Thnsl1 (Threonine synthase-like 1) in Rattus norvegicus [E9PTK4]

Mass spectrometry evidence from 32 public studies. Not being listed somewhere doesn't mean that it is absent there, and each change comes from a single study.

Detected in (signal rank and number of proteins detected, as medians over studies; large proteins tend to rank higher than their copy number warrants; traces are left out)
spermatocytes; no. 1000 of 4300 (1 study)
spermatids; no. 1100 of 4200 (1 study)
nucleus accumbens; no. 1700 of 5900 (2 studies, 890 to 2500)
spinal cord; no. 1800 of 6700 (2 studies, 380 to 3300)
frontal cortex; no. 2100 of 6700 (1 study)
heart; no. 2100 of 5500 (4 studies, 2000 to 2400)
neurointermediate lobe of pituitary; no. 2500 of 7400 (2 studies, 2000 to 3000)
medial prefrontal cortex; no. 2100 of 4500 (1 study)
right ventricle; no. 2300 of 5300 (1 study)
atrial cardiomyocytes; no. 2100 of 4400 (1 study)
heart left ventricle; no. 1900 of 3400 (3 studies, 1300 to 2000)
brain; no. 2100 of 3900 (3 studies, 2100 to 3400)
Sertoli cells; no. 2300 of 4400 (1 study)
left ventricle; no. 2500 of 5400 (1 study)
oligodendrocyte precursor cells; no. 2100 of 3400 (1 study)
cardiomyocytes; no. 2700 of 5500 (1 study)
hippocampus; no. 2800 of 5600 (5 studies, 2400 to 3900)
right atrium; no. 3000 of 5700 (1 study)
medial amygdala; no. 2700 of 4500 (1 study)
cortical neurons; no. 2800 of 4700 (1 study)
left atrium; no. 3100 of 5600 (1 study)
INS-1E cells; no. 4500 of 10000 (1 study)
testis; no. 3500 of 5600 (1 study)
cerebellum molecular layer; no. 3500 of 5100 (1 study)
cerebellar white matter; no. 3400 of 4900 (1 study)

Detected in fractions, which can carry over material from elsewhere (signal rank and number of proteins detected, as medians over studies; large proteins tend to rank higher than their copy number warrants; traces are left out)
frontal cortex, synaptosomes; no. 1600 of 6700 (1 study)

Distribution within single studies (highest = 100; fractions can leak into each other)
fractions of INS-1E cells: membranes 100, whole 61, nucleus 32, cytoplasm 8

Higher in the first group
doxorubicin vs saline — hearts of young Sprague-Dawley rats, males and females pooled — 1.6-fold (n=6)

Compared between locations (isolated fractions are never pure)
cytoplasm vs total lysate — Rattus norvegicus INS-1E cells — 11-fold lower (n=3)
nucleus vs total lysate — Rattus norvegicus INS-1E cells — 2-fold lower (n=3)